**CCDC175 Coiled-coil domain-containing protein 175, Homo sapiens**

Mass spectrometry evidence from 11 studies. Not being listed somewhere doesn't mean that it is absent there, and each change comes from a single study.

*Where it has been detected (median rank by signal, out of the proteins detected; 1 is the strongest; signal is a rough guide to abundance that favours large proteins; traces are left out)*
* Hs 578T cells	no. 2200 of 5800 (1 study)
* OKF6/TERT1 cells	no. 2200 of 4100 (1 study)
* MCF7 cells	no. 4000 of 8200 (2 studies, 2400 to 5600)
* cerebral cortex	no. 3300 of 5500 (1 study)
* interventricular septum	no. 3400 of 5400 (1 study)
* MDA-MB-231 cells	no. 3900 of 6600 (1 study)
* RKO cells	no. 3600 of 5200 (1 study)
* colorectal tumor	no. 5300 of 10000 (1 study)
* BT-20 cells	no. 5400 of 8100 (1 study)

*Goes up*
* cultured human cells (FamB set) | Torin vs DMSO | 1.8-fold (n=4)
* human Ff-I01 iPSCs differentiated into hepatocyte-like cells in 2D culture | day 4 of differentiation vs day 0 iPSCs | 6.2-fold (n=2)
* human Ff-I01 iPSCs differentiated into hepatocyte-like cells in 2D culture | day 7 of differentiation vs day 0 iPSCs | 11-fold (n=3)
* human Ff-I01 iPSCs differentiated into hepatocyte-like cells in 2D culture | day 9 of differentiation vs day 0 iPSCs | 19-fold (n=3)
* human Ff-I01 iPSCs differentiated into hepatocyte-like cells in 2D culture | day 11 of differentiation vs day 0 iPSCs | 33-fold (n=3); this study has 3 more such comparisons
* human NCI-H1944 lung adenocarcinoma cells | IFN-γ (48 h) vs no IFN-γ, both with negative control siRNA | 1.3-fold (n=3)